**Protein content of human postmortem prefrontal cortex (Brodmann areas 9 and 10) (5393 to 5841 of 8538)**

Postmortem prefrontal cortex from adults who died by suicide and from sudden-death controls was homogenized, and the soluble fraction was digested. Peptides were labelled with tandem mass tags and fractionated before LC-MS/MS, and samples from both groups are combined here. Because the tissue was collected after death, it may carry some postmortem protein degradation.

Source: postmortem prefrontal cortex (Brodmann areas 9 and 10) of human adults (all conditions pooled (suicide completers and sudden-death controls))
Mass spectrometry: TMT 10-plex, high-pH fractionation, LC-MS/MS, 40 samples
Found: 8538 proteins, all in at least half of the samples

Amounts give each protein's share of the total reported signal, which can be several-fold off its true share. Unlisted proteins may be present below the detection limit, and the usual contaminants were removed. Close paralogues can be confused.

KCNQ3 [O43525]: 16 ppm; PSME3IP1 [Q9GZU8]: 16 ppm; CERS6 [Q6ZMG9]: 16 ppm; RIPOR2 [Q9Y4F9]: 16 ppm; ENO3 [P13929]: 16 ppm; ARMCX1 [Q9P291]: 16 ppm; PTDSS2 [Q9BVG9]: 16 ppm; MAPK8IP1 [Q9UQF2]: 16 ppm.
BID [P55957]: 16 ppm; TRIM4 [Q9C037]: 16 ppm; DNMT1 [P26358]: 16 ppm; BRD3 [Q15059]: 16 ppm; ANKS1A [Q92625]: 16 ppm; TXNL4B [Q9NX01]: 16 ppm; BBS1 [Q8NFJ9]: 16 ppm; FABP6 [P51161]: 16 ppm.
CYBA [P13498]: 16 ppm; CFDP1 [Q9UEE9]: 16 ppm; HLA-E [P13747]: 16 ppm; UTP15 [H0Y8P4]: 16 ppm; CMC2 [Q9NRP2]: 16 ppm; COMTD1 [Q86VU5]: 16 ppm; TUSC3 [Q13454]: 16 ppm; SAMD14 [Q8IZD0]: 16 ppm.
TMEM186 [Q96B77]: 16 ppm; SMOC1 [Q9H4F8]: 16 ppm; ITGB2 [P05107]: 16 ppm; BUD31 [P41223]: 16 ppm; SEP15 [A0A087X1G7]: 16 ppm; NT5C2 [P49902]: 16 ppm; DICER1 [Q9UPY3]: 16 ppm; GALT [P07902]: 16 ppm.
ACBD6 [Q9BR61]: 16 ppm; LRP8 [Q14114]: 16 ppm; MEN1 [O00255]: 16 ppm; UNC119B [A6NIH7]: 16 ppm; MYO10 [Q9HD67]: 16 ppm; TNK2 [Q07912]: 16 ppm; CHTOP [Q9Y3Y2]: 16 ppm; IPO13 [O94829]: 16 ppm.
ZNRD2 [O60232]: 16 ppm; AP4E1 [Q9UPM8]: 16 ppm; UQCC6 [Q69YU5]: 16 ppm; PPIG [Q13427]: 16 ppm; TRAF6 [Q9Y4K3]: 16 ppm; MAGT1 [A0A087WU53]: 16 ppm; ASB1 [Q9Y576]: 16 ppm; HYCC1 [Q9BYI3]: 16 ppm.
UFSP2 [Q9NUQ7]: 16 ppm; SAP30BP [J3QQJ0]: 16 ppm; FEZ1 [Q99689]: 16 ppm; OPRL1 [P41146]: 16 ppm, detected in 30 of 40; VPS37C [A5D8V6]: 16 ppm; VANGL2 [Q9ULK5]: 15 ppm; ARPP21 [Q9UBL0]: 15 ppm; SNUPN [O95149]: 15 ppm.
B2M [H0YL18]: 15 ppm; TDRD3 [Q9H7E2]: 15 ppm; IGKV4-1 [P06312]: 15 ppm; SPATS2 [Q86XZ4]: 15 ppm; XPO5 [Q9HAV4]: 15 ppm; HRH1 [P35367]: 15 ppm; SEC61B [P60468]: 15 ppm; AGBL4 [Q5VU57]: 15 ppm.
GSTM4 [Q03013]: 15 ppm; TLNRD1 [Q9H1K6]: 15 ppm; FADS1 [O60427]: 15 ppm; BST2 [Q10589]: 15 ppm; PHF6 [Q8IWS0]: 15 ppm, detected in 30 of 40; DAD1 [P61803]: 15 ppm; G3BP1 [Q13283]: 15 ppm; MKLN1 [Q9UL63]: 15 ppm.
F2 [P00734]: 15 ppm; RIPK2 [O43353]: 15 ppm; BLOC1S4 [Q9NUP1]: 15 ppm; CREBBP [Q92793]: 15 ppm; VAMP5 [O95183]: 15 ppm; EPHA7 [Q15375]: 15 ppm; LDHAL6A [Q6ZMR3]: 15 ppm; SGCE [B7Z2R4]: 15 ppm.
NECTIN3 [Q9NQS3]: 15 ppm; GSTM5 [P46439]: 15 ppm; REEP6 [Q96HR9]: 15 ppm; CD44 [P16070]: 15 ppm; TMEM132C [Q8N3T6]: 15 ppm; UBP1 [Q9NZI7]: 15 ppm; TRIM47 [Q96LD4]: 15 ppm; WWC2 [Q6AWC2]: 15 ppm.
RING1 [Q06587]: 15 ppm; SURF4 [O15260]: 15 ppm; RASGRP1 [H0YKM0]: 15 ppm; PAF1 [Q8N7H5]: 15 ppm; SMARCD3 [Q6STE5]: 15 ppm; CRACD [Q6ZU35]: 15 ppm; LPCAT2 [Q7L5N7]: 15 ppm; DAGLB [Q8NCG7]: 15 ppm.
COX20 [Q5RI15]: 15 ppm; IGHG4 [P01861]: 15 ppm; CRABP2 [P29373]: 15 ppm; MTURN [Q8N3F0]: 15 ppm; HOOK2 [Q96ED9]: 15 ppm; MRPL57 [Q9BQC6]: 15 ppm; NFKB1 [P19838]: 15 ppm; SLCO2B1 [O94956]: 15 ppm.
MRPL30 [Q8TCC3]: 15 ppm; ZDHHC20 [Q5W0Z9]: 15 ppm; FRYL [O94915]: 15 ppm; TLE1 [Q04724]: 15 ppm; FARP2 [O94887]: 15 ppm; TFIP11 [Q9UBB9]: 15 ppm; KLK6 [Q92876]: 15 ppm; EXOSC10 [Q01780]: 15 ppm.
FGF1 [P05230]: 15 ppm; RPL36A [J3KQN4]: 15 ppm; RARS2 [Q5T160]: 15 ppm; PRICKLE1 [Q96MT3]: 15 ppm; EPHA3 [P29320]: 15 ppm; CDKN2D [P55273]: 15 ppm; TAB3 [Q8N5C8]: 15 ppm; FAR1 [Q8WVX9]: 15 ppm.
PARD6A [Q9NPB6]: 15 ppm; USP22 [Q9UPT9]: 15 ppm; EML3 [B7WPE2]: 15 ppm; DPAGT1 [Q9H3H5]: 15 ppm; TENT4B [Q8NDF8]: 15 ppm; C1orf43 [Q9BWL3]: 15 ppm; GTF3C1 [Q12789]: 15 ppm; EVI2A [P22794]: 15 ppm.
PTP4A1 [Q93096]: 15 ppm; TUBB6 [Q9BUF5]: 15 ppm; GLB1 [P16278]: 15 ppm; ITM2A [O43736]: 15 ppm; C6orf89 [Q6UWU4]: 15 ppm; TRMU [O75648]: 15 ppm; PLS1 [Q14651]: 15 ppm; KDM1A [O60341]: 15 ppm.
BYSL [Q13895]: 15 ppm; PPP4C [P60510]: 15 ppm; SLC6A8 [P48029]: 15 ppm; RNF112 [Q9ULX5]: 15 ppm; NAA30 [Q147X3]: 15 ppm; FCER1G [P30273]: 15 ppm; PLEKHA7 [E9PKC0]: 15 ppm; GPR162 [Q16538]: 15 ppm.
ARHGAP20 [Q9P2F6]: 15 ppm; UNG [P13051]: 15 ppm; PPWD1 [Q96BP3]: 15 ppm; CMTM5 [Q96DZ9]: 15 ppm; PCID2 [Q5JVF3]: 15 ppm; DMAP1 [Q9NPF5]: 15 ppm; RNF34 [Q969K3]: 15 ppm; GNL3 [Q9BVP2]: 15 ppm.
FGF2 [A0A087WUF6]: 15 ppm; TRIR [Q9BQ61]: 15 ppm; TPMT [P51580]: 15 ppm; SNRPN [P63162]: 15 ppm; SGSM3 [Q96HU1]: 15 ppm; MINDY2 [Q8NBR6]: 15 ppm; ZBTB16 [Q05516]: 15 ppm; WHAMM [Q8TF30]: 15 ppm.
ANP32E [Q9BTT0]: 15 ppm; CEP250 [Q9BV73]: 15 ppm; EIF3M [Q7L2H7]: 15 ppm; RALGPS1 [Q5JS13]: 15 ppm; TMEM263 [Q8WUH6]: 15 ppm; SLC35B4 [Q969S0]: 15 ppm; SF3B4 [Q15427]: 14 ppm; TEX264 [Q9Y6I9]: 14 ppm.
GRAMD2B [Q96HH9]: 14 ppm; PIP4P2 [Q8N4L2]: 14 ppm; SPHK2 [Q9NRA0]: 14 ppm; AKAP13 [Q12802]: 14 ppm; STBD1 [O95210]: 14 ppm; KLHL11 [Q9NVR0]: 14 ppm; AKAP6 [Q13023]: 14 ppm; ARB2A [Q8WUF8]: 14 ppm.
DPYS [Q14117]: 14 ppm; C5 [P01031]: 14 ppm; CFH [P08603]: 14 ppm; TMEM19 [Q96HH6]: 14 ppm; LURAP1 [Q96LR2]: 14 ppm; SLC12A9 [Q9BXP2]: 14 ppm; TMEM192 [Q8IY95]: 14 ppm; QPCTL [Q9NXS2]: 14 ppm.
NOL3 [O60936]: 14 ppm; AQR [O60306]: 14 ppm; ANKRD13A [Q8IZ07]: 14 ppm; SENP8 [Q96LD8]: 14 ppm; OSBPL11 [Q9BXB4]: 14 ppm; FUCA1 [P04066]: 14 ppm; MBLAC1 [A4D2B0]: 14 ppm; CLNS1A [P54105]: 14 ppm.
SELENOS [Q9BQE4]: 14 ppm; CABLES2 [Q9BTV7]: 14 ppm; SLC38A1 [F8VX04]: 14 ppm; TXN2 [Q99757]: 14 ppm; GJB6 [O95452]: 14 ppm; SLC35B2 [Q8TB61]: 14 ppm; CPSF2 [Q9P2I0]: 14 ppm; SGSM2 [O43147]: 14 ppm.
RHOF [Q9HBH0]: 14 ppm; ZRANB2 [O95218]: 14 ppm; B9D1 [Q9UPM9]: 14 ppm; ABHD17A [Q96GS6]: 14 ppm; CIAO2B [Q9Y3D0]: 14 ppm; NME7 [Q9Y5B8]: 14 ppm; PLCG2 [P16885]: 14 ppm; TAP2 [A0A087WYD6]: 14 ppm.
TSPAN3 [O60637]: 14 ppm; RBFOX3 [J3QRF4]: 14 ppm; PHF20L1 [A8MW92]: 14 ppm; DPY19L1 [Q2PZI1]: 14 ppm; CHRM4 [P08173]: 14 ppm; MYH7 [P12883]: 14 ppm, detected in 30 of 40; HS1BP3 [Q53T59]: 14 ppm; CPTP [Q5TA50]: 14 ppm.
CNOT11 [Q9UKZ1]: 14 ppm; SLC25A15 [Q9Y619]: 14 ppm; PRPF40B [F8VU11]: 14 ppm; SYNDIG1 [Q9H7V2]: 14 ppm; XAB2 [Q9HCS7]: 14 ppm; LTF [P02788]: 14 ppm; FAM107B [Q9H098]: 14 ppm; SMPD1 [P17405]: 14 ppm.
TMSB10 [P63313]: 14 ppm; ERAL1 [O75616]: 14 ppm; RASGEF1A [Q8N9B8]: 14 ppm, detected in 30 of 40; CLASRP [Q8N2M8]: 14 ppm; TMUB2 [Q71RG4]: 14 ppm; SUMO2 [P61956]: 14 ppm; SMIM13 [P0DJ93]: 14 ppm; APOH [P02749]: 14 ppm.
PCDHA7 [Q9UN72]: 14 ppm; DPH2 [Q9BQC3]: 14 ppm; KIAA2013 [Q8IYS2]: 14 ppm; VXN [Q8TAG6]: 14 ppm; ATG12 [O94817]: 14 ppm; XPC [Q01831]: 14 ppm; SCD [O00767]: 14 ppm; EFNB3 [Q15768]: 14 ppm.
SLC10A4 [Q96EP9]: 14 ppm; PPIL2 [Q13356]: 14 ppm; POLR2C [P19387]: 14 ppm; ANKRD27 [Q96NW4]: 14 ppm; GLMN [Q92990]: 14 ppm; EPPK1 [P58107]: 14 ppm; LRRTM2 [O43300]: 14 ppm; BRAP [Q7Z569]: 14 ppm.
ADH1C [P00326]: 14 ppm; CHI3L1 [P36222]: 14 ppm; AP4M1 [C9JC87]: 14 ppm; SDC3 [O75056]: 14 ppm; YEATS4 [O95619]: 14 ppm; BICD1 [Q96G01]: 14 ppm; DDX3Y [O15523]: 14 ppm; ATP9B [O43861]: 14 ppm.
ADORA1 [P30542]: 14 ppm; DNAJB5 [O75953]: 14 ppm; KCTD2 [Q14681]: 14 ppm; CD151 [P48509]: 14 ppm; NUP37 [Q8NFH4]: 14 ppm; FAM234A [Q9H0X4]: 14 ppm; TTC8 [Q8TAM2]: 14 ppm; ANO3 [Q9BYT9]: 14 ppm.
RTL8C [A6ZKI3]: 14 ppm; PIEZO1 [Q92508]: 14 ppm; PARN [O95453]: 14 ppm; ACTL6A [O96019]: 14 ppm; SARAF [H0YBH7]: 14 ppm; LRFN4 [Q6PJG9]: 14 ppm; LSM4 [V9GZ56]: 14 ppm; SYNGR2 [O43760]: 14 ppm.
ZNF512B [Q96KM6]: 14 ppm; TRUB2 [O95900]: 14 ppm; GAREM1 [Q9H706]: 14 ppm; CREB1 [P16220]: 14 ppm; TBC1D9 [Q6ZT07]: 13 ppm; NKIRAS2 [H7BXP1]: 13 ppm; PEX3 [P56589]: 13 ppm; FYCO1 [Q9BQS8]: 13 ppm.
MSTO1 [Q9BUK6]: 13 ppm; NUP50 [Q9UKX7]: 13 ppm; RGS10 [O43665]: 13 ppm; AHCTF1 [Q8WYP5]: 13 ppm; RPAP1 [Q9BWH6]: 13 ppm; CDIP1 [Q9H305]: 13 ppm; GCC1 [Q96CN9]: 13 ppm; ADCK5 [Q3MIX3]: 13 ppm.
SSX2IP [Q9Y2D8]: 13 ppm; NSG2 [Q9Y328]: 13 ppm; PPP6R1 [Q9UPN7]: 13 ppm; HOPX [Q9BPY8]: 13 ppm; CYBB [P04839]: 13 ppm; INPP5E [Q9NRR6]: 13 ppm; NECAB3 [Q96P71]: 13 ppm; DENND5A [Q6IQ26]: 13 ppm.
KCTD1 [J3QRK1]: 13 ppm; PAAF1 [Q9BRP4]: 13 ppm; ADCY3 [O60266]: 13 ppm; MON1A [Q86VX9]: 13 ppm; VMA22 [Q96NT0]: 13 ppm; EXOSC2 [Q13868]: 13 ppm; CNNM4 [Q6P4Q7]: 13 ppm; ARL5A [Q9Y689]: 13 ppm.
MAN1B1 [Q9UKM7]: 13 ppm; KCNJ11 [Q14654]: 13 ppm; SLC39A11 [Q8N1S5]: 13 ppm; TUBA3C [Q13748]: 13 ppm; PYURF [Q96I23]: 13 ppm; TP53BP2 [Q13625]: 13 ppm; OARD1 [Q9Y530]: 13 ppm; PIP5K1B [O14986]: 13 ppm.
SMG5 [Q9UPR3]: 13 ppm; FTSJ3 [Q8IY81]: 13 ppm; LUM [P51884]: 13 ppm; RPA3 [P35244]: 13 ppm; STX3 [Q13277]: 13 ppm; MRPS21 [P82921]: 13 ppm; MRPS14 [O60783]: 13 ppm; CDC16 [Q13042]: 13 ppm.
GTDC1 [Q4AE62]: 13 ppm; USP54 [Q70EL1]: 13 ppm; MIEN1 [Q9BRT3]: 13 ppm; TMEM266 [Q2M3C6]: 13 ppm; PIK3C2B [O00750]: 13 ppm; C1QC [P02747]: 13 ppm; MLH1 [P40692]: 13 ppm; PPEF1 [O14829]: 13 ppm.
MNDA [P41218]: 13 ppm; MFGE8 [Q08431]: 13 ppm; FDX1 [P10109]: 13 ppm, detected in 30 of 40; SIDT1 [Q9NXL6]: 13 ppm; DUSP23 [Q9BVJ7]: 13 ppm; RPRD2 [Q5VT52]: 13 ppm; PUM3 [Q15397]: 13 ppm; SYTL4 [Q96C24]: 13 ppm.
CLDN10 [P78369]: 13 ppm; UNC5D [C9J2B6]: 13 ppm; FHL2 [J3KNW4]: 13 ppm; FMOD [Q06828]: 13 ppm; TPRKB [Q9Y3C4]: 13 ppm; PCP4 [P48539]: 13 ppm; CDKN2C [P42773]: 13 ppm; FUT9 [Q9Y231]: 13 ppm.
SLC14A1 [Q13336]: 13 ppm; PRMT2 [P55345]: 13 ppm; MT-ND1 [P03886]: 13 ppm; RBM15B [Q8NDT2]: 13 ppm; PIPOX [Q9P0Z9]: 13 ppm; STARD3NL [O95772]: 13 ppm; WLS [Q5T9L3]: 13 ppm; USP13 [Q92995]: 13 ppm.
MOB1B [Q7L9L4]: 13 ppm; CDK4 [P11802]: 13 ppm; DUSP26 [Q9BV47]: 13 ppm; GCA [P28676]: 13 ppm; CFAP410 [O43822]: 13 ppm; MT-ND2 [P03891]: 13 ppm; KCNK10 [P57789]: 13 ppm; TP53I11 [E9PPM1]: 13 ppm.
NHP2 [Q9NX24]: 13 ppm; ITGB3 [P05106]: 13 ppm; ZEB2 [O60315]: 13 ppm; MED4 [Q9NPJ6]: 13 ppm; POGZ [Q7Z3K3]: 13 ppm; C2orf43 [B5MDU6]: 13 ppm; USP33 [Q8TEY7]: 13 ppm; RAB26 [Q9ULW5]: 13 ppm.
USP43 [Q70EL4]: 13 ppm; CIC [I3L2J0]: 13 ppm; NUDT18 [Q6ZVK8]: 13 ppm; CSDC2 [Q9Y534]: 13 ppm; DHPS [P49366]: 13 ppm; NRIP2 [Q9BQI9]: 13 ppm; CHRM3 [P20309]: 13 ppm; CEBPZOS [A8MTT3]: 13 ppm.
KBTBD2 [Q8IY47]: 13 ppm; SLC25A31 [Q9H0C2]: 13 ppm; CABLES1 [Q8TDN4]: 13 ppm; LSM3 [P62310]: 13 ppm; LMF2 [Q9BU23]: 13 ppm; SIK2 [Q9H0K1]: 13 ppm; MAPK12 [P53778]: 13 ppm; FAM221A [A4D161]: 13 ppm.
MTMR14 [Q8NCE2]: 13 ppm; GRM8 [O00222]: 13 ppm; SNX19 [Q92543]: 13 ppm; SOWAHA [Q2M3V2]: 13 ppm; CHIC1 [Q5VXU3]: 13 ppm; USP39 [Q53GS9]: 13 ppm; STON2 [Q8WXE9]: 13 ppm; NEK4 [P51957]: 13 ppm.
NAA16 [Q6N069]: 12 ppm; BORCS6 [Q96GS4]: 12 ppm; EEPD1 [Q7L9B9]: 12 ppm; HSPB6 [O14558]: 12 ppm; TCF20 [Q9UGU0]: 12 ppm; NOL11 [Q9H8H0]: 12 ppm; RUSC2 [Q8N2Y8]: 12 ppm; POTEJ [P0CG39]: 12 ppm.
SDC4 [P31431]: 12 ppm; SLC7A1 [P30825]: 12 ppm; LPAR1 [Q92633]: 12 ppm; GTF2F1 [P35269]: 12 ppm; CSTF1 [Q05048]: 12 ppm; PLOD3 [O60568]: 12 ppm; EIF6 [P56537]: 12 ppm; MDGA1 [Q8NFP4]: 12 ppm.
TMEM130 [Q8N3G9]: 12 ppm; CLDN12 [P56749]: 12 ppm; PHLPP2 [H3BMS5]: 12 ppm; TMEFF1 [Q8IYR6]: 12 ppm; PRAG1 [Q86YV5]: 12 ppm; NAA80 [Q93015]: 12 ppm; PRKCQ [Q04759]: 12 ppm; NLE1 [Q9NVX2]: 12 ppm.
FGGY [Q96C11]: 12 ppm; BLOC1S3 [Q6QNY0]: 12 ppm; FAM8A1 [Q9UBU6]: 12 ppm; AAR2 [Q9Y312]: 12 ppm; TMPPE [Q6ZT21]: 12 ppm; HGH1 [Q9BTY7]: 12 ppm; TDRD7 [Q8NHU6]: 12 ppm; PTPRC [P08575]: 12 ppm.
DHX57 [Q6P158]: 12 ppm; ACOX2 [Q99424]: 12 ppm; NMNAT2 [Q9BZQ4]: 12 ppm; CA7 [P43166]: 12 ppm; DMAC2 [Q9NW81]: 12 ppm; RAPGEF3 [O95398]: 12 ppm; SDF2 [Q99470]: 12 ppm; TSPYL4 [Q9UJ04]: 12 ppm.
PALM3 [A6NDB9]: 12 ppm; JMJD6 [Q6NYC1]: 12 ppm; MTCL2 [O94964]: 12 ppm; MFSD10 [Q14728]: 12 ppm; IDUA [P35475]: 12 ppm; TUBA1C [F5H5D3]: 12 ppm; C2orf72 [A6NCS6]: 12 ppm; MACIR [Q96GV9]: 12 ppm.
INAFM2 [P0DMQ5]: 12 ppm; TRAK1 [Q9UPV9]: 12 ppm, detected in 30 of 40; DPY19L3 [Q6ZPD9]: 12 ppm; E9PBE3 (BBSome complex member BBS5): 12 ppm; MED22 [Q15528]: 12 ppm; RRM1 [P23921]: 12 ppm; GPN2 [Q9H9Y4]: 12 ppm; RCOR3 [Q9P2K3]: 12 ppm.
FBLN1 [P23142]: 12 ppm.